# Danio rerio Mitochondrial adenyl nucleotide antiporter SLC25A24 (slc25a24)

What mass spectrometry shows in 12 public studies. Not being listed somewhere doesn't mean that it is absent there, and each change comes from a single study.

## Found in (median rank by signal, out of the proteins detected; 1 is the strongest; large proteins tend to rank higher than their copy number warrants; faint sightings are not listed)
* brain — no. 200 of 800 (1 study)
* atrium — no. 770 of 5300 (1 study)
* gastrointestinal tract — no. 460 of 1700 (1 study)
* sperm — no. 950 of 4700 (1 study)
* PAC2 cells — no. 1100 of 6400 (1 study)
* ventricle — no. 1300 of 5000 (1 study)
* larva — no. 1500 of 6000 (1 study)
* larval trunk — no. 1700 of 5700 (1 study)
* embryo — no. 1900 of 5700 (2 studies, 1500 to 2300)
* eye — no. 1400 of 2700 (1 study)
* liver — no. 3200 of 5200 (1 study)

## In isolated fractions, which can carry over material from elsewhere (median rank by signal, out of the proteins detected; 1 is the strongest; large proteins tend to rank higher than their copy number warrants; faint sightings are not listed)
* skeletal muscle, mitochondria — no. 230 of 1100 (1 study)

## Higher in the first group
* day 28 (late stationary phase) vs day 4 (early exponential phase), in zebrafish PAC2 embryonic cell line cultured cells: 2.3x (n=3)
* day 18 (early stationary phase) vs day 7 (mid-exponential phase), in zebrafish PAC2 embryonic cell line cultured cells: 1.7x (n=3)